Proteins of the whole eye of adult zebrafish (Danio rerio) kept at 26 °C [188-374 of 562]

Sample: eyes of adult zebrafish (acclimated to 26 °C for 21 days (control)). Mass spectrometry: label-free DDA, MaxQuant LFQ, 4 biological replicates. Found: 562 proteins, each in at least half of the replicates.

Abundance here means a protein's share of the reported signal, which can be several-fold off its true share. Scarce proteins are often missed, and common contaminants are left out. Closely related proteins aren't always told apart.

| gene | protein name | amount (%) | detected in |
| --- | --- | --- | --- |
| eno3 | Beta-enolase | 0.034 | 4/4 |
| dpysl2a | Dihydropyrimidinase-related protein 2 | 0.033 | 4/4 |
| fabp1a | Fatty acid binding protein 1-A, liver | 0.032 | 4/4 |
| c3a.2 | Complement C3 | 0.032 | 4/4 |
| apobb.1 | Apolipoprotein Bb, tandem duplicate 1 | 0.032 | 4/4 |
| pdhb | Pyruvate dehydrogenase E1 component subunit beta | 0.032 | 4/4 |
| atp6v1aa | H(+)-transporting two-sector ATPase | 0.032 | 4/4 |
| fabp4b | Adipocyte fatty acid-binding protein | 0.031 | 4/4 |
| mdh1ab | Malate dehydrogenase | 0.031 | 4/4 |
| fabp7a | Brain-type fatty acid-binding protein | 0.031 | 4/4 |
| col2a1b | Collagen type II, alpha-1b | 0.031 | 4/4 |
| actn4 | Alpha-actinin-4 isoform X5 | 0.031 | 4/4 |
| gpia | Glucose-6-phosphate isomerase | 0.03 | 4/4 |
| vcp | Transitional endoplasmic reticulum ATPase | 0.029 | 4/4 |
| prdx6 | Peroxiredoxin-6 | 0.029 | 4/4 |
| vtg2 | Vitellogenin 2 | 0.029 | 4/4 |
| ywhae1 | 14-3-3 protein epsilon | 0.028 | 4/4 |
| atp5j | ATP synthase-coupling factor 6, mitochondrial | 0.028 | 4/4 |
| gdi2 | Rab GDP dissociation inhibitor | 0.028 | 4/4 |
| dpysl3 | Dihydropyrimidinase-related protein 3 | 0.028 | 4/4 |
| kng1 | Kininogen 1 | 0.027 | 4/4 |
| si:dkey-28b4.8 | Calcium-transporting ATPase | 0.027 | 4/4 |
| crygm5 | Crygm5 protein | 0.027 | 4/4 |
| cox6b2 | Cytochrome c oxidase subunit | 0.027 | 4/4 |
| hspd1 | 60 kDa heat shock protein, mitochondrial | 0.027 | 4/4 |
| ncam1a | Neural cell adhesion molecule 1a isoform X8 | 0.027 | 4/4 |
| sod1 | Superoxide dismutase [Cu-Zn] | 0.026 | 4/4 |
| atp1a1b | Sodium/potassium-transporting ATPase subunit alpha | 0.026 | 4/4 |
| ppiaa | Peptidyl-prolyl cis-trans isomerase | 0.026 | 4/4 |
| crygmxl1 | Crystallin, gamma MX,-like 1 | 0.026 | 4/4 |
| crybb1l3 | Crystallin, beta B1, like 3 | 0.026 | 3/4 |
| ba2 | Hemoglobin subunit beta-2 | 0.026 | 3/4 |
| rcvrn2 | Recoverin | 0.025 | 4/4 |
| atp6v1ba | Vacuolar proton pump subunit B | 0.025 | 4/4 |
| tpm2 | Tropomyosin 2 (beta) | 0.024 | 4/4 |
| hnrnpa0b | Heterogeneous nuclear ribonucleoprotein A0 | 0.024 | 4/4 |
| ckma | creatine kinase | 0.024 | 4/4 |
| ndrg1a | N-myc downstream-regulated 1a | 0.024 | 4/4 |
| ywhag1 | 14-3-3 protein gamma-1 | 0.024 | 4/4 |
| eno2 | phosphopyruvate hydratase | 0.023 | 4/4 |
| pdha1a | Pyruvate dehydrogenase E1 component subunit alpha | 0.023 | 4/4 |
| dldh | Dihydrolipoyl dehydrogenase | 0.023 | 4/4 |
| cd59a | MAC-inhibitory protein | 0.023 | 4/4 |
| gapdh | Glyceraldehyde-3-phosphate dehydrogenase | 0.023 | 4/4 |
| lmnb2 | Lamin-B2 | 0.023 | 4/4 |
| slc2a1a | Facilitated glucose transporter 1 | 0.023 | 4/4 |
| tktb | transketolase | 0.023 | 4/4 |
| acbd7 | Acbd7 protein | 0.023 | 4/4 |
| afp4 | Antifreeze protein type IV | 0.023 | 4/4 |
| a2m2e | Alpha-2 macroglobulin-like protein | 0.022 | 4/4 |
| rbm4.3 | RNA-binding motif protein 4.3 | 0.022 | 4/4 |
| cirbpb | Cold inducible RNA binding protein b isoform 3 | 0.022 | 4/4 |
| smyhc1 | Slow myosin heavy chain 1 | 0.022 | 4/4 |
| hsp90ab1 | Heat shock protein HSP 90-beta | 0.021 | 4/4 |
| A0A8M3BDW6 |  | 0.021 | 4/4 |
| mipa | Aquaporin-0a | 0.021 | 4/4 |
| atp1b2a | Sodium/potassium-transporting ATPase subunit beta | 0.021 | 4/4 |
| cap1 | Adenylyl cyclase-associated protein | 0.021 | 4/4 |
| rtn3 | Reticulon | 0.021 | 4/4 |
| si:ch211-113a14.18 | Histone H1 | 0.02 | 4/4 |
| hnrnpaba | Heterogeneous nuclear ribonucleoprotein A/B | 0.02 | 4/4 |
| prdx3 | Thioredoxin-dependent peroxide reductase, mitochondrial | 0.02 | 4/4 |
| hp1bp3 | Heterochromatin protein 1-binding protein 3 | 0.02 | 4/4 |
| arf2b | ADP-ribosylation factor | 0.02 | 4/4 |
| crybgx | BetagammaX-crystallin | 0.02 | 4/4 |
| ldha | L-lactate dehydrogenase A chain | 0.02 | 4/4 |
| rps3 | DNA-(apurinic or apyrimidinic site) lyase | 0.02 | 4/4 |
| myhb | Myosin heavy chain, fast skeletal muscle | 0.02 | 4/4 |
| dpysl5b | Collapsin response mediator protein 5.2 | 0.02 | 4/4 |
| ndufs1 | NADH-ubiquinone oxidoreductase 75 kDa subunit, mitochondrial | 0.02 | 4/4 |
| ntrnl4 | Aerolysin-like | 0.019 | 4/4 |
| atp1a1a.1 | Sodium/potassium-transporting ATPase subunit alpha | 0.019 | 4/4 |
| arrb2b | Arrestin, beta 2b isoform X2 | 0.019 | 4/4 |
| pgam1b | Phosphoglycerate mutase | 0.019 | 4/4 |
| rcvrna | Recoverin a | 0.019 | 4/4 |
| si:ch211-113d22.2 | Si:ch211-113d22.2 | 0.019 | 4/4 |
| zgc:56493 | Thioredoxin | 0.018 | 4/4 |
| zgc:163061 | Histone H1 | 0.018 | 4/4 |
| gyg1b | glycogenin glucosyltransferase | 0.017 | 4/4 |
| col2a1a | Col2a1a protein | 0.017 | 4/4 |
| capzb | F-actin-capping protein subunit beta | 0.017 | 3/4 |
| atp5l | ATP synthase subunit g | 0.017 | 4/4 |
| rs1b | Retinoschisin 1b precursor | 0.017 | 4/4 |
| ywhaz | 14-3-3 protein zeta/delta | 0.017 | 4/4 |
| wu:fj33a08 | Tubulin beta chain | 0.016 | 4/4 |
| cox6c | Cytochrome c oxidase subunit 6C | 0.016 | 4/4 |
| gsna | Gelsolin | 0.016 | 4/4 |
| vamp3 | Vesicle-associated membrane protein 3 | 0.016 | 4/4 |
| myhz2 | Myosin, heavy polypeptide 2, fast muscle specific isoform X1 | 0.016 | 4/4 |
| A0A8M9PW60 |  | 0.016 | 4/4 |
| arr3b | Arrestin-C | 0.016 | 4/4 |
| prdx5 | Peroxiredoxin-5 | 0.016 | 4/4 |
| col11a1a | Collagen, type XI, alpha 1a isoform X7 | 0.015 | 4/4 |
| pdcb | Phosducin b | 0.015 | 4/4 |
| atp5mf | ATP synthase membrane subunit f | 0.015 | 4/4 |
| stxbp1a | Syntaxin-binding protein 1 | 0.015 | 4/4 |
| myl1 | Myosin, light chain 1, alkali; skeletal, fast | 0.015 | 4/4 |
| tuba2 | Tubulin alpha chain | 0.015 | 4/4 |
| icn2 | Protein S100 | 0.015 | 4/4 |
| ckmt1 | Creatine kinase U-type, mitochondrial | 0.015 | 4/4 |
| hspb1 | Heat shock protein beta-1 | 0.015 | 4/4 |
| ahnak | AHNAK nucleoprotein | 0.014 | 4/4 |
| prelp | Proline/arginine-rich end leucine-rich repeat protein | 0.014 | 4/4 |
| vdac3 | Non-selective voltage-gated ion channel VDAC3 | 0.014 | 4/4 |
| sncgb | Gamma-synuclein | 0.014 | 4/4 |
| rplp2 |  | 0.014 | 4/4 |
| pfn2l | Profilin | 0.014 | 4/4 |
| gnb2l1 | Small ribosomal subunit protein RACK1 | 0.014 | 4/4 |
| lypc | Ly6 domain-containing, pigment cell | 0.014 | 4/4 |
| nme2b.1 | Nucleoside diphosphate kinase | 0.013 | 4/4 |
| viml | Vimentin like | 0.013 | 4/4 |
| rps3a | Small ribosomal subunit protein eS1 | 0.013 | 4/4 |
| anxa13 | Annexin | 0.013 | 4/4 |
| nap1l1 | Nap1l1 protein | 0.013 | 4/4 |
| rps4x | Small ribosomal subunit protein eS4 | 0.013 | 4/4 |
| cox5aa | Cytochrome c oxidase subunit 5A, mitochondrial | 0.013 | 4/4 |
| myl12.2 | Myosin, light chain 12, genome duplicate 2 | 0.013 | 4/4 |
| myhz1.1l | Myosin heavy chain, fast skeletal muscle | 0.013 | 4/4 |
| rpsa | Small ribosomal subunit protein uS2 | 0.012 | 4/4 |
| pgd | 6-phosphogluconate dehydrogenase, decarboxylating | 0.012 | 4/4 |
| rps5 | Small ribosomal subunit protein uS7 | 0.012 | 4/4 |
| gfap | Glial fibrillary acidic protein | 0.012 | 4/4 |
| rpl4 | Ribosomal protein L4 | 0.012 | 4/4 |
| rps6 | 40S ribosomal protein S6 | 0.012 | 4/4 |
| pdia3 | Protein disulfide-isomerase | 0.012 | 4/4 |
| apom | Apolipoprotein M | 0.012 | 4/4 |
| ca4a | Carbonic anhydrase | 0.012 | 4/4 |
| inab | Internexin neuronal intermediate filament protein, alpha b | 0.012 | 4/4 |
| pfkpa | ATP-dependent 6-phosphofructokinase | 0.012 | 4/4 |
| tubb4bl | Tubulin beta chain | 0.012 | 4/4 |
| syncrip | Heterogeneous nuclear ribonucleoprotein Q isoform X6 | 0.012 | 4/4 |
| ak1 | Adenylate kinase isoenzyme 1 | 0.012 | 4/4 |
| rpl22 | Large ribosomal subunit protein eL22 | 0.012 | 4/4 |
| pogzb | Pogo transposable element-derived with ZNF domain b | 0.012 | 4/4 |
| msna | Moesin a | 0.012 | 4/4 |
| ppa1b | inorganic diphosphatase | 0.012 | 4/4 |
| col12a1a | Collagen alpha-1(XII) chain | 0.012 | 4/4 |
| eppk1 | Epiplakin | 0.012 | 4/4 |
| sagb | S-arrestin | 0.012 | 4/4 |
| eif4a2 | RNA helicase | 0.012 | 4/4 |
| h2afy2 | Core histone macro-H2A | 0.012 | 4/4 |
| jac9 | Jacalin 9 | 0.012 | 4/4 |
| epd | Ependymin | 0.011 | 4/4 |
| mipb | Lens fiber major intrinsic protein | 0.011 | 4/4 |
| atp1a3a | Sodium/potassium-transporting ATPase subunit alpha | 0.011 | 4/4 |
| rps21 | Small ribosomal subunit protein eS21 | 0.011 | 4/4 |
| ppp2r1ba | Protein phosphatase 2, regulatory subunit A, beta a | 0.011 | 4/4 |
| ran | GTP-binding nuclear protein Ran | 0.011 | 4/4 |
| cplx3b | Complexin-3b | 0.011 | 4/4 |
| rps18 | Small ribosomal subunit protein uS13 | 0.011 | 4/4 |
| leg1a | Protein leg1a | 0.011 | 4/4 |
| rpl18a | Large ribosomal subunit protein eL20 | 0.011 | 3/4 |
| rpl12 | Large ribosomal subunit protein uL11 | 0.011 | 4/4 |
| sypa | Synaptophysin | 0.011 | 4/4 |
| ywhabb | 14-3-3 protein beta/alpha-B | 0.011 | 4/4 |
| ckmb | creatine kinase | 0.011 | 4/4 |
| zgc:162944 | Uncharacterized protein LOC569993 | 0.011 | 4/4 |
| atp5f1d | ATP synthase F(1) complex subunit delta, mitochondrial | 0.011 | 4/4 |
| cndp1 | Uncharacterized protein LOC619255 precursor | 0.011 | 4/4 |
| eef1a1a | Elongation factor 1-alpha | 0.01 | 4/4 |
| rpl3 | Large ribosomal subunit protein uL3 | 0.01 | 4/4 |
| anp32a | Acidic leucine-rich nuclear phosphoprotein 32 family member A | 0.01 | 4/4 |
| rcvrn3 | Recoverin 3 | 0.01 | 4/4 |
| zgc:56235 | Non-selective voltage-gated ion channel VDAC3 | 0.01 | 4/4 |
| rpl13a | Large ribosomal subunit protein uL13 | 0.01 | 4/4 |
| ahcy | Adenosylhomocysteinase | 0.01 | 4/4 |
| cep170bb | Centrosomal protein of 170 kDa protein B isoform X3 | 0.01 | 3/4 |
| opn1lw2/opn1lw1 | Red-sensitive opsin-2 | 0.0099 | 4/4 |
| hmgb2a | High mobility group protein B2 | 0.0097 | 3/4 |
| ahsg1 | Fetuin-A | 0.0095 | 4/4 |
| rgrb | RPE-retinal G protein-coupled receptor | 0.0094 | 4/4 |
| rps7 | Small ribosomal subunit protein eS7 | 0.0094 | 4/4 |
| cp | ferroxidase | 0.0094 | 4/4 |
| pygma | Alpha-1,4 glucan phosphorylase | 0.0093 | 4/4 |
| ddx39aa | RNA helicase | 0.0093 | 4/4 |
| rps25 | Small ribosomal subunit protein eS25 | 0.0092 | 4/4 |
| hspe1 | 10 kDa heat shock protein, mitochondrial | 0.0092 | 4/4 |
| apobb.2 | Apolipoprotein B-100 | 0.0092 | 4/4 |
| wu:fb66f08 | Thyroxine-binding globulin | 0.0091 | 4/4 |
| canx | Calnexin | 0.0091 | 4/4 |
| tnni2a.2 | Troponin I, skeletal, fast 2a.2 | 0.0091 | 4/4 |
| cox4i1 | Cytochrome c oxidase subunit 4 | 0.009 | 4/4 |
| A0A8M9Q8S1 |  | 0.009 | 4/4 |
| nectin1b | Nectin 1b | 0.0089 | 4/4 |
| ddt | D-dopachrome decarboxylase | 0.0089 | 4/4 |
| rap1b | Ras-related protein Rap-1b | 0.0089 | 4/4 |
| ncl | Nucleolin | 0.0089 | 4/4 |